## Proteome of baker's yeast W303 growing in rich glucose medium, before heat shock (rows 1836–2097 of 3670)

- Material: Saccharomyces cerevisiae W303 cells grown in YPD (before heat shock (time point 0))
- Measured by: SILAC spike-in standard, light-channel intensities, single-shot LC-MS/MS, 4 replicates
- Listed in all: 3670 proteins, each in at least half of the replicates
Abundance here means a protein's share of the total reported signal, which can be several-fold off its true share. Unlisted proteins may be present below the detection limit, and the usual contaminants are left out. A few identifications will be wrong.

gene	accession	amount (ppm)	seen_in
YAT2	P40017	19	4/4
NOP6	Q07623	19	4/4
NBR9	Q08954	19	4/4
TFG1	P41895	19	4/4
RSM18	P40033	19	4/4
LSB1	P53281	19	4/4
SFH1	Q06168	19	4/4
CSL4	P53859	19	4/4
THP2	O13539	19	4/4
STE20	Q03497	19	4/4
MET1	P36150	19	4/4
TAF6	P53040	19	4/4
IST1	P53843	19	4/4
RPC34	P32910	19	4/4
CBP6	P07253	19	4/4
KIN1	P13185	19	4/4
PET191	Q02772	19	4/4
LSB3	P43603	18	4/4
AVT7	P40501	18	4/4
SEC3	P33332	18	4/4
RCN2	Q12044	18	4/4
TYW1	Q08960	18	4/4
UTP25	P40498	18	4/4
SRP14	P38985	18	4/4
YEL043W	P32618	18	4/4
SCJ1	P25303	18	4/4
FOL2	P51601	18	4/4
CDC10	P25342	18	4/4
SIN4	P32259	18	4/4
BNI4	P53858	18	4/4
TMA16	Q08687	18	4/4
YJU3	P28321	18	4/4
MIC26	P50087	18	4/4
CTF4	Q01454	18	4/4
BUL1	P48524	18	4/4
NPL6	P32832	18	4/4
GCG1	P32656	18	4/4
TRA1	P38811	18	4/4
GPT2	P36148	18	4/4
SMC2	P38989	18	4/4
YDR061W	Q12298	18	4/4
PBS2	P08018	18	4/4
RIM20	Q12033	18	4/4
PCC1	Q3E833	18	4/4
PRP19	P32523	18	4/4
COG4	Q06096	18	4/4
BCH1	Q05029	18	4/4
MRX9	Q07349	18	4/4
VPS64	Q03944	18	4/4
YMR130W	Q04223	18	4/4
MYO3	P36006	18	4/4
TMC1	Q08422	18	4/4
EFM1	P38732	18	4/4
NRD1	P53617	18	4/4
RRP36	Q12481	18	4/4
HST2	P53686	18	4/4
MRP20	P32387	18	4/4
VPS53	P47061	18	4/4
ATP10	P18496	18	4/4
PFF1	P38244	18	4/4
SCW10	Q04951	18	4/4
SCW4	P53334	18	4/4
ENT2	Q05785	18	4/4
SLM1	P40485	18	4/4
SGT1	Q08446	18	4/4
URK1	P27515	18	4/4
CSN12	P47130	18	4/4
MET18	P40469	17	4/4
VRG4	P40107	17	4/4
NPR1	P22211	17	4/4
TED1	P40533	17	4/4
VMS1	Q04311	17	4/4
PLP2	Q12017	17	4/4
COX1	P00401	17	4/4
ECM38	Q05902	17	4/4
TNA1	P53322	17	4/4
PRM8/PRM9	P53174	17	4/4
RSA4	P25382	17	4/4
YGR021W	P53212	17	4/4
YGR067C	P53243	17	4/4
KAP95	Q06142	17	4/4
YLR413W	Q06689	17	4/4
TRX3	P25372	17	4/4
SLX9	P53251	17	4/4
SKI7	Q08491	17	4/4
NTA1	P40354	17	4/4
QCR9	P22289	17	4/4
RFS1	P38234	17	4/4
SEC12	P11655	17	4/4
UBR1	P19812	17	4/4
SMM1	P53720	17	4/4
OAC1	P32332	17	4/4
SHE3	P38272	17	4/4
BUD6	P41697	17	4/4
TCD2	P36101	17	4/4
NTE1	Q04958	17	4/4
SDS23	P53172	17	4/4
RSC9	Q03124	17	4/4
MRPL19	P53875	17	4/4
TES1	P41903	17	4/4
SCT1	P32784	17	4/4
ESF2	P53743	17	4/4
SKI8	Q02793	17	4/4
RHO3	Q00245	17	4/4
TOM20	P35180	17	4/4
BTN2	P53286	17	4/4
SEC20	P28791	17	4/4
RSC6	P25632	17	4/4
MRPL31	P14063	17	4/4
YTA7	P40340	16	4/4
YGL117W	P53133	16	4/4
RAI1	P53063	16	4/4
NOC3	Q07896	16	4/4
CCL1	P37366	16	4/4
TRS120	Q04183	16	4/4
SAM3	Q08986	16	4/4
NUP49	Q02199	16	4/4
TSR2	Q06672	16	4/4
LAG1	P38703	16	4/4
SDH3	P33421	16	4/4
VCX1	Q99385	16	4/4
PCL7	P40186	16	4/4
TFS1	P14306	16	4/4
MRS1	P07266	16	4/4
FYV10	P40492	16	4/4
GYP5	Q12344	16	4/4
FMP25	Q08023	16	4/4
RPT3	P33298	16	4/4
IRC21	Q04772	16	4/4
DNF2	Q12675	16	4/4
POL12	P38121	16	4/4
RSC3	Q06639	16	4/4
TAH18	Q12181	16	4/4
MGR1	P25573	16	4/4
PSP1	P50896	16	4/4
EXO70	P19658	16	4/4
CIS3	P47001	16	4/4
CPR7	P47103	16	4/4
MDV1	P47025	16	4/4
YAK1	P14680	16	4/4
NAB3	P38996	16	4/4
PAN6	P40459	16	4/4
ACF4	P47129	16	4/4
COX20	Q04935	16	4/4
TAF4	P50105	16	4/4
DET1	Q99288	16	4/4
SIT4	P20604	16	4/4
YKE2	P52553	16	4/4
UGA1	P17649	16	4/4
PRP16	P15938	15	4/4
PAL1	Q05518	15	4/4
PIB2	P53191	15	4/4
MRPS35	P53292	15	4/4
DID4	P36108	15	4/4
YPR098C	Q06089	15	4/4
PEX14	P53112	15	4/4
ERV41	Q04651	15	4/4
DOG2/DOG1	P38773	15	4/4
SLT2	Q00772	15	4/4
PHM7	Q12252	15	3/4
RCF1	Q03713	15	4/4
NGL1	Q08213	15	4/4
PEP3	P27801	15	4/4
ERV29	P53337	15	4/4
OMS1	Q06668	15	4/4
HEM3	P28789	15	4/4
PIN3	Q06449	15	4/4
KTI12	P34253	15	4/4
BNA6	P43619	15	4/4
YGR111W	P53265	15	4/4
SEG1	Q04279	15	4/4
NOC4	Q06512	15	4/4
YCK1	P23291	15	4/4
HSL1	P34244	15	4/4
YGR283C	P53336	15	4/4
YMR31	P19955	15	4/4
YCK3	P39962	15	4/4
SLF1	Q12034	15	4/4
ASF1	P32447	15	4/4
RRP43	P25359	15	4/4
TFB1	P32776	15	4/4
MRPL39	P36533	15	4/4
UTP11	P34247	15	4/4
FAL1	Q12099	15	4/4
YHR097C	P38809	15	4/4
MHR1	Q06630	15	4/4
SIL1	Q08199	15	4/4
DSK2	P48510	15	4/4
RIO2	P40160	15	4/4
NPC2	Q12408	15	4/4
TAO3	P40468	15	4/4
TFC1	P32367	15	4/4
PAP2	P53632	15	4/4
RIA1	P53893	15	4/4
PRE7	P23724	15	4/4
ERG29	P40207	14	4/4
DOP1	Q03921	14	4/4
TIP20	P33891	14	4/4
MRP49	P32388	14	4/4
STB3	Q12427	14	4/4
YMC2	P38087	14	4/4
AFG2	P32794	14	4/4
INO80	P53115	14	4/4
TIM8	P57744	14	4/4
HER1	Q12276	14	4/4
CDC21	P06785	14	4/4
POL2	P21951	14	4/4
YSH1	Q06224	14	4/4
TYW3	P53177	14	4/4
IKI1	P38874	14	4/4
TIF35	Q04067	14	4/4
REP2	P03872	14	4/4
YML6	P51998	14	4/4
MRPL8	P22353	14	4/4
DUT1	P33317	14	4/4
NFS1	P25374	14	4/4
ARC40	P38328	14	4/4
MRPL23	Q12487	14	4/4
HEM4	P06174	14	4/4
PYK2	P52489	14	4/4
TRM10	Q12400	14	4/4
MET2	P08465	14	4/4
RRP4	P38792	14	4/4
IRC22	P40006	14	4/4
CAB1	Q04430	14	4/4
NUS1	Q12063	14	4/4
RCM1	P53972	14	4/4
CFT2	Q12102	14	4/4
MTD1	Q02046	14	4/4
FBP26	P32604	14	4/4
RPB4	P20433	14	4/4
RPE1	P46969	14	4/4
KAR3	P17119	14	4/4
SCH9	P11792	14	4/4
SHE4	P51534	13	4/4
SAM50	P53969	13	4/4
MLC2	Q06580	13	3/4
NEO1	P40527	13	4/4
PTH2	P34222	13	4/4
RKR1	Q04781	13	4/4
DPH2	P32461	13	4/4
HDA3	Q06623	13	4/4
VID30	P53076	13	4/4
SNO4/HSP33/HSP32	Q04902	13	4/4
FET5	P43561	13	4/4
TSC3	Q3E790	13	4/4
WHI2	P12611	13	4/4
MRPL20	P22354	13	4/4
VPS41	P38959	13	4/4
CUS1	Q02554	13	4/4
SDS24	P38314	13	4/4
PEX11	Q12462	13	4/4
PHO85	P17157	13	4/4
TRS23	Q03784	13	4/4
APM1	Q00776	13	4/4
YDR248C	Q03786	13	4/4
DFR1	P07807	13	4/4
OCH1	P31755	13	4/4
COS8	P38723	13	4/4
AVL9	Q12500	13	4/4
WWM1	P43582	13	4/4
PUN1	Q06991	13	4/4